# Liver polar metabolites in adult rats on a Western-style diet after neonatal bisphenol A vs vehicle exposure (HILIC positive mode)

Newborn male Sprague Dawley rats received bisphenol A (50 µg/kg in sesame oil) or sesame oil alone by mouth on postnatal days 1, 3 and 5. Bisphenol A is an estrogen-mimicking endocrine disruptor. Both groups were fed a Western-style diet high in fat, fructose and cholesterol from day 180 to day 240, and livers were taken after an overnight fast for targeted HILIC tandem mass spectrometry in positive mode.

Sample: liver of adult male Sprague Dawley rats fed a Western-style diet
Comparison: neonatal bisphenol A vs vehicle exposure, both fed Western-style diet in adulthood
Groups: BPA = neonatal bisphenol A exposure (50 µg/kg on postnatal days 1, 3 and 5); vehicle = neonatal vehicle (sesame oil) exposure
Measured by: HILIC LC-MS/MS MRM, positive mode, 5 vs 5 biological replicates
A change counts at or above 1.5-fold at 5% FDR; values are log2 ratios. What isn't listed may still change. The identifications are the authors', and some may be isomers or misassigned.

Of 85 compounds tested, none was higher and 1 lower in “BPA” than in “vehicle”.

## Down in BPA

| Compound | Log2 fold change |
| --- | --- |
| Gly-Leu | -0.8 |

The dipeptide glycyl-leucine was lower after early-life bisphenol A. Both groups ate the same diet, so the comparison isolates the neonatal exposure, not the diet itself.